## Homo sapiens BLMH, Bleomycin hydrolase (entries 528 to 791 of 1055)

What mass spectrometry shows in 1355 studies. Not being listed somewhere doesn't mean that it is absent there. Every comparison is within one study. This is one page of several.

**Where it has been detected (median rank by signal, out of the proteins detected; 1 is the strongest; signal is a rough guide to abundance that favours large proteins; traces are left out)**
• OCI-AML3 cells  #1500 of 4300 (3 studies, 940 to 1800)
• SUM159PT cells  #1700 of 5600 (5 studies, 630 to 3200)
• MCF-7 cells  #1800 of 6400 (19 studies, middle half 1200 to 2700)
• temporal artery  #1500 of 4200 (1 study)
• head and neck squamous cell carcinoma tumor  #2200 of 9200 (1 study)
• bronchoalveolar lavage fluid  #1000 of 2000 (3 studies, 620 to 1500)
• Hs68 cells  #780 of 1200 (1 study)
• HFF-1 cells  #1600 of 4700 (4 studies, 850 to 2000)
• RT-112 cells  #1200 of 2600 (2 studies, 660 to 1700)
• stem cell-derived islets  #1600 of 4700 (1 study)
• astrocytes (Homo sapiens with Human immunodeficiency virus 1 with Severe acute respiratory syndrome coronavirus 2)  #1700 of 5600 (1 study)
• low-grade serous ovarian carcinoma cell lines  #1700 of 5500 (1 study)
• upper respiratory tract swabs (Homo sapiens with Severe acute respiratory syndrome coronavirus 2)  #810 of 1200 (1 study)
• coronary artery smooth muscle cells  #1400 of 3600 (2 studies, 1200 to 1600)
• induced regulatory T cells  #1400 of 3500 (1 study)
• HPAC cells  #1800 of 6100 (1 study)
• NLF cells  #1400 of 3600 (1 study)
• mesenchymal stem cells  #1900 of 6300 (3 studies, 1700 to 3400)
• rectal cancer  #1500 of 4000 (1 study)
• right ventricle myocardium  #1200 of 2600 (1 study)
• pancreas  #1600 of 4400 (4 studies, 1500 to 2300)
• skin mast cells  #1300 of 2900 (1 study)
• kidney  #1500 of 3900 (5 studies, 1200 to 2100)
• Caco-2 cells (Homo sapiens with Severe acute respiratory syndrome coronavirus 2)  #1700 of 5100 (4 studies, 1400 to 1800)
• HaCaT cells  #2000 of 7100 (4 studies, 1100 to 2900)
• gastric tumor tissue immune cells  #950 of 1600 (1 study)
• H1299 cells  #2000 of 7300 (3 studies, 1600 to 4500)
• A549-ACE2 cells  #1800 of 5700 (3 studies, 1300 to 2300)
• cortical neurons  #1100 of 2200 (1 study)
• colorectal cancer organoids  #1600 of 4600 (4 studies, 660 to 1900)
• visceral adipose tissue  #1000 of 1900 (2 studies, 870 to 1200)
• HK-2 cells (Homo sapiens with Severe acute respiratory syndrome coronavirus 2)  #1600 of 4300 (1 study)
• HFFF-TERT fibroblasts  #2000 of 6900 (2 studies, 1800 to 2200)
• brain  #1700 of 5100 (3 studies, 520 to 2100)
• dermal fibroblasts  #1800 of 5700 (9 studies, middle half 1600 to 2000)
• UPMM2 cells  #1300 of 3000 (1 study)
• breast  #2000 of 6600 (2 studies, 1900 to 2000)
• iPSC-derived cardiac cells  #2000 of 6800 (1 study)
• cytotrophoblast progenitor cells  #1300 of 2900 (1 study)
• H4 cells  #1700 of 5100 (1 study)
• semen  #1000 of 1800 (1 study)
• Caki-1 cells  #1400 of 3400 (1 study)
• intestinal epithelial cell monolayers  #1800 of 5500 (1 study)
• MKN cells  #1200 of 2200 (1 study)
• HFFF-TERT fibroblasts (Homo sapiens with Vaccinia virus)  #2000 of 6900 (2 studies, 1900 to 2200)
• umbilical cord blood  #1100 of 2200 (1 study)
• pancreatic stellate cells  #1600 of 4200 (1 study)
• mature monocyte-derived dendritic cells (Homo sapiens with human herpesvirus 1)  #1500 of 3800 (1 study)
• meningioma  #1100 of 2100 (1 study)
• BJ-5ta cells  #2000 of 6400 (1 study)
• DLD-1 cells  #1600 of 4200 (8 studies, middle half 1400 to 1800)
• lung  #1700 of 4700 (7 studies, 1200 to 2500)
• MAST109 cells  #2300 of 8700 (1 study)
• bone marrow leukemic blasts  #1200 of 2200 (1 study)
• LS1034 cells  #2200 of 7900 (1 study)
• HFFF-TERT fibroblasts (Homo sapiens with Human betaherpesvirus 5)  #2100 of 7000 (2 studies, 2000 to 2200)
• vertebra  #1900 of 5700 (1 study)
• monocytes (Homo sapiens with Zika virus)  #1300 of 2800 (1 study)
• left ventricle myocardium  #1300 of 2700 (2 studies, 1300 to 1400)
• ChiPS4 cells  #1600 of 3900 (1 study)
• sperm  #1500 of 3800 (6 studies, 940 to 2100)
• intestinal organoid monolayers (Homo sapiens with microbial community)  #2000 of 6300 (1 study)
• UPMM3 cells  #1400 of 3200 (1 study)
• colorectal tumor  #1800 of 5100 (4 studies, 1600 to 2200)
• myocardium  #2000 of 6000 (1 study)
• astrocytes (Homo sapiens with Severe acute respiratory syndrome coronavirus 2)  #1900 of 5600 (1 study)
• placental villi (Homo sapiens with Zika virus)  #1400 of 3200 (1 study)
• astrocytes  #1600 of 4000 (3 studies, 1300 to 1800)
• foreskin fibroblasts  #1800 of 4900 (2 studies, 1400 to 2200)
• MCF10A cells  #1900 of 5600 (9 studies, middle half 1300 to 2200)
• Huh7 cells (Homo sapiens with Dengue virus)  #1100 of 1800 (1 study)
• skin organoid epidermis  #2100 of 7100 (1 study)
• HFFF-TERT fibroblasts (Homo sapiens with human cytomegalovirus)  #2000 of 5800 (1 study)
• SaOS-2 cells  #2100 of 7000 (1 study)
• SK-N-BE(2) cells  #2100 of 6600 (2 studies, 1600 to 2600)
• lung tumor  #1800 of 4700 (5 studies, 1000 to 3400)
• SK-BR-3 cells  #1900 of 5600 (3 studies, 730 to 3600)
• NCI-H1568 cells  #2200 of 7200 (1 study)
• intervertebral disc (Homo sapiens with Mycobacterium tuberculosis)  #970 of 1400 (1 study)
• IMR-90 cells  #2300 of 7500 (1 study)
• left ventricle  #1800 of 5000 (5 studies, 1300 to 2400)
• pancreatic cancer cells  #2100 of 6300 (3 studies, 1100 to 2300)
• RMG-1 cells  #1300 of 2500 (1 study)
• 786-O cells  #1100 of 1600 (1 study)
• embryoid bodies  #2200 of 7200 (1 study)
• WM-266-4 cells  #1300 of 2500 (1 study)
• LN-18 cells  #1300 of 2300 (1 study)
• Mast97 cells  #2500 of 8700 (1 study)
• occipital cortex  #1600 of 3800 (1 study)
• colon organoids  #2000 of 5400 (2 studies, 1800 to 2200)
• SNU-387 cells  #2100 of 6300 (2 studies, 2000 to 2200)
• chronic lymphocytic leukemia cells  #1600 of 3800 (3 studies, 790 to 1900)
• neuroepithelial stem cells  #1500 of 3200 (1 study)
• right atrial appendage  #1700 of 3900 (1 study)
• H226 cells  #1500 of 3100 (1 study)
• PC-3 cells  #2200 of 6600 (8 studies, middle half 1600 to 2600)
• dental plaque (microbial community with Homo sapiens)  #1300 of 2500 (1 study)
• 3D bone model  #1600 of 3300 (1 study)
• MDA-MB-468 cells  #2100 of 6200 (4 studies, 950 to 3100)
• placental villi  #1500 of 3200 (1 study)
• monocyte-derived mature dendritic cells  #1700 of 3900 (1 study)
• frontal lobe  #1500 of 3000 (1 study)
• tumor interstitial fluid  #1300 of 2200 (1 study)
• bladder cancer cell lines  #1900 of 4900 (1 study)
• myoblasts  #1400 of 2700 (2 studies, 1100 to 1700)
• neutrophils  #1500 of 3100 (4 studies, 420 to 1900)
• mature monocyte-derived dendritic cells  #1700 of 3800 (1 study)
• PANC-1 and stellate cell co-culture  #1300 of 2200 (1 study)
• prefrontal cortex  #1900 of 5100 (2 studies, 810 to 3100)
• SUIT-2 cells  #1400 of 2500 (1 study)
• brown adipocytes  #1500 of 3100 (1 study)
• pancreatic cancer cell lines  #1600 of 3500 (1 study)
• BE(2)-C cells  #2000 of 5400 (2 studies, 1900 to 2100)
• ovarian tumor  #2300 of 7300 (3 studies, 2000 to 5700)
• RPTEC/TERT1 cells  #1600 of 3300 (2 studies, 1200 to 2000)
• monocyte-derived mature dendritic cells (Homo sapiens with Human alphaherpesvirus 1)  #1700 of 3900 (1 study)
• SK-N-SH cells (Homo sapiens with Japanese encephalitis virus)  #1600 of 3200 (1 study)
• monocyte-derived macrophages  #1900 of 5000 (8 studies, middle half 1400 to 2100)
• olfactory bulb  #1500 of 3000 (2 studies, 1300 to 1700)
• cultured adipocytes  #2100 of 6000 (1 study)
• ovarian clear cell carcinoma cells  #2200 of 6100 (1 study)
• HMEC-1 cells  #1600 of 3300 (1 study)
• mitral valve  #1500 of 3000 (1 study)
• LN-229 cells  #1500 of 2900 (1 study)
• BT12 cells  #1400 of 2400 (1 study)
• high-grade glioma  #1900 of 4600 (1 study)
• conventional CD4+ T cells  #1500 of 3000 (1 study)
• left atrium  #2000 of 5300 (1 study)
• CD4+ T cells  #2500 of 7700 (2 studies, 1500 to 3400)
• NCI-H292 cells  #1300 of 2000 (1 study)
• circulating osteoprogenitor cells  #1500 of 2900 (1 study)
• kidney tubulointerstitium  #2300 of 6800 (1 study)
• patient-derived glioblastoma cells  #1800 of 4100 (1 study)
• hepatic stellate cells  #2300 of 6400 (1 study)
• SK-N-SH cells (Homo sapiens with West Nile virus)  #1600 of 3200 (1 study)
• WI-38 cells  #1400 of 2500 (1 study)
• SCC13 cells  #1900 of 4400 (1 study)
• SGBS preadipocytes  #1500 of 2600 (1 study)
• fibroblasts (Homo sapiens with Human betaherpesvirus 5)  #2400 of 6900 (1 study)
• HGEK-16 gingival keratinocytes (Homo sapiens with Aggregatibacter actinomycetemcomitans)  #1700 of 3300 (1 study)
• low-density neutrophils  #1700 of 3200 (1 study)
• patient-derived tumoroids  #2400 of 6600 (1 study)
• myoblasts (Homo sapiens with Zika virus)  #1700 of 3300 (1 study)
• 143B cells  #2000 of 4500 (1 study)
• KYSE-270 cells  #2700 of 8300 (1 study)
• pancreatic tumor epithelium  #1700 of 3200 (1 study)
• monocyte-derived mature dendritic cells (Homo sapiens with Human alphaherpesvirus 2)  #1800 of 3900 (1 study)
• thoracic aorta  #2500 of 6800 (1 study)
• MCF7 and T47D cells  #2600 of 7400 (1 study)
• HFF-1 cells (Homo sapiens with Monkeypox virus)  #1600 of 3000 (1 study)
• CD3+ T cells  #1700 of 3100 (1 study)
• WPMY-1 cells  #1700 of 3100 (1 study)
• mature monocyte-derived dendritic cells (Homo sapiens with human herpesvirus 2)  #1900 of 3800 (1 study)
• HMC3 cells  #2700 of 8100 (2 studies, 1400 to 4000)
• Burkitt lymphoma tumor  #2100 of 4900 (1 study)
• AC16 cells  #2400 of 6500 (2 studies, 820 to 4000)
• monocytes  #1600 of 2900 (4 studies, 910 to 2200)
• liver  #2100 of 4900 (14 studies, middle half 1700 to 2300)
• myotubes  #1500 of 2500 (3 studies, 1100 to 1800)
• MRC-5 cells  #2100 of 4700 (2 studies, 1100 to 3100)
• cerebellum  #1900 of 3700 (5 studies, 1400 to 2000)
• organotypic epidermis  #2500 of 6700 (1 study)
• nasal epithelium ALI culture (Homo sapiens with Severe acute respiratory syndrome coronavirus 2)  #2000 of 4300 (1 study)
• nasal epithelium ALI culture  #2000 of 4300 (1 study)
• Hs 578T cells  #2300 of 5600 (2 studies, 1300 to 3300)
• macrophages  #1900 of 3600 (2 studies, 1500 to 2200)
• olfactory neuroepithelial cells  #1700 of 2900 (1 study)
• dorsolateral prefrontal cortex  #1700 of 2800 (1 study)
• colon  #2100 of 4400 (6 studies, 1600 to 2800)
• SK-N-SH cells  #1800 of 3300 (1 study)
• UM-UC-3 cells  #2000 of 4100 (2 studies, 1900 to 2200)
• MDA-MB-415 cells  #2000 of 4000 (1 study)
• SW1710 cells  #1600 of 2500 (1 study)
• right atrium  #2300 of 5200 (2 studies, 2100 to 2500)
• dental pulp stem cells  #2100 of 4400 (1 study)
• skin fibroblasts  #2100 of 4500 (6 studies, 1000 to 2800)
• AC16 cells (Homo sapiens with Severe acute respiratory syndrome coronavirus 2)  #2100 of 4400 (1 study)
• frontal cortex  #2100 of 4100 (3 studies, 1100 to 2200)
• muscle-tendon tissue  #1800 of 3000 (1 study)
• urinary bladder  #2200 of 4600 (1 study)
• cartilage chondrocytes  #1800 of 3100 (1 study)
• thyroid gland  #2100 of 4100 (2 studies, 2000 to 2200)
• interventricular septum  #2400 of 5400 (1 study)
• kidney cortex  #1800 of 3100 (3 studies, 320 to 1800)
• SW1463 cells  #3000 of 8600 (1 study)
• low-grade serous ovarian cancer cells  #1900 of 3400 (1 study)
• HPDE cells  #1700 of 2500 (1 study)
• regulatory T cells  #1800 of 3100 (1 study)
• ovarian carcinoma  #2200 of 4400 (1 study)
• SQ20B cells  #1900 of 3200 (1 study)
• liver spheroids  #2500 of 5900 (1 study)
• tumor  #2600 of 6200 (1 study)
• premotor cortex  #2000 of 3700 (1 study)
• HGEK-16 gingival keratinocytes (Homo sapiens with Aggregatibacter aphrophilus)  #1900 of 3300 (1 study)
• H9 embryonic stem cells  #2300 of 4600 (1 study)
• CD4+ CAR-T cells  #2400 of 5100 (1 study)
• parietal cortex  #2100 of 3700 (1 study)
• HaCaT cells (Homo sapiens with Human alphaherpesvirus 1)  #2600 of 5800 (1 study)
• HK-2 cells  #2300 of 4600 (2 studies, 1600 to 3000)
• A549 cells (Homo sapiens with Simian adenovirus Y25 with Severe acute respiratory syndrome coronavirus 2)  #2700 of 6400 (1 study)
• MFM223 and MDA-MB-231 cells  #2800 of 6900 (1 study)
• temporal cortex  #2400 of 4800 (2 studies, 2200 to 2500)
• BJ fibroblasts  #1700 of 2500 (1 study)
• glioblastoma tumor  #1900 of 3100 (1 study)
• HGEK-16 gingival keratinocytes (Homo sapiens with Aggregatibacter aphrophilus with Aggregatibacter actinomycetemcomitans)  #2000 of 3300 (1 study)
• HGEK-16 gingival keratinocytes  #1900 of 3100 (1 study)
• SK-N-SH cells (Homo sapiens with Severe acute respiratory syndrome coronavirus 2)  #2400 of 4600 (1 study)
• CHME3 cells  #2100 of 3800 (1 study)
• adipocytes  #2200 of 3700 (2 studies, 1300 to 3000)
• OV231 cells  #3000 of 7200 (1 study)
• aortic smooth muscle cells  #2600 of 5300 (1 study)
• NCI-H2030 cells  #2700 of 5600 (2 studies, 2300 to 3000)
• colon submucosa/wall  #2000 of 3000 (1 study)
• MD55A3 cells  #3100 of 7700 (1 study)
• prostate  #2500 of 4700 (2 studies, 920 to 4000)
• HFF-1 cells (Homo sapiens with Human betaherpesvirus 5)  #2600 of 5100 (1 study)
• LNCaP AI cells  #3000 of 6700 (1 study)
• C-28/I2 cells  #2200 of 3800 (1 study)
• hepatocyte spheroids  #2200 of 3700 (1 study)
• colon mucosa  #2300 of 3700 (4 studies, 1700 to 2800)
• Tig120 fibroblasts  #2200 of 3500 (1 study)
• AGS cells  #2800 of 5300 (3 studies, 2000 to 2900)
• CaOV3 cells  #2700 of 5000 (1 study)
• bone marrow stromal stem cells  #2300 of 3700 (1 study)
• perirhinal cortex  #2700 of 4900 (1 study)
• LM3 cells  #2800 of 5300 (1 study)
• adipose-derived stem cells  #2100 of 3100 (1 study)
• hippocampus  #2500 of 4200 (3 studies, 1300 to 3100)
• placenta barrier model  #3300 of 7000 (1 study)
• prostate cancer organoids  #3300 of 7100 (1 study)
• hepatocytes  #2600 of 4500 (5 studies, 2300 to 3000)
• proximal tubular epithelial cells  #3200 of 6400 (1 study)
• MRC-5 cells (Homo sapiens with Simian adenovirus Y25 with Severe acute respiratory syndrome coronavirus 2)  #3100 of 5900 (1 study)
• craniopharyngioma  #2900 of 5300 (1 study)
• nasal mucosa  #2600 of 4000 (1 study)
• entorhinal cortex  #2900 of 4800 (1 study)
• BT40 cells  #2800 of 4600 (1 study)
• cancer-associated fibroblasts  #3400 of 6700 (2 studies, 2800 to 4000)
• temporal lobe  #2500 of 3800 (1 study)
• colorectal adenoma  #3000 of 5200 (2 studies, 2700 to 3300)
• jejunal enterocytes  #3300 of 6200 (1 study)
• jejunal enteroids  #3500 of 6700 (1 study)
• OE33 cells  #3200 of 5500 (1 study)
• H441 cells  #3700 of 7600 (1 study)
• bile duct  #2900 of 4600 (1 study)
• HFF cells infected with parasites (Toxoplasma gondii with Homo sapiens)  #2700 of 4000 (1 study)
• BeWo b30 cells  #2800 of 4000 (1 study)
• CA1 region of hippocampus  #3200 of 5300 (1 study)
• KM12 cells  #3300 of 5500 (2 studies, 2000 to 4600)
• iPSC-derived cardioids  #3100 of 4600 (1 study)
• SK-MEL-2 cells  #3700 of 6600 (1 study)
• A1847 cells  #3000 of 4400 (1 study)
• jejunal mucosa  #3700 of 6400 (1 study)
• DKFZ-BT66 cells  #3500 of 5700 (1 study)
• lymphoma cell lines  #4400 of 9100 (1 study)
• VL-17A cells  #3700 of 6100 (1 study)
• DKFZ-BT40 cells  #3800 of 5600 (1 study)
• PEO1 cells  #4100 of 6300 (1 study)

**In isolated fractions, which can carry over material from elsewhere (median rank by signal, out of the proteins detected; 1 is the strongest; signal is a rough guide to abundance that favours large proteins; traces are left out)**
• monocyte-derived macrophages, cell surface  #44 of 890 (1 study)
• colorectal cancer organoids, culture medium  #100 of 3700 (1 study)
• skin, amyloid fibril extract  #90 of 1900 (1 study)
• K562 cells, SMA-resistant membranes  #62 of 710 (1 study)
• NALM-6 cells, SMA-resistant membranes  #75 of 580 (1 study)
• HEK293F cells, cytoplasm  #270 of 5700 (1 study)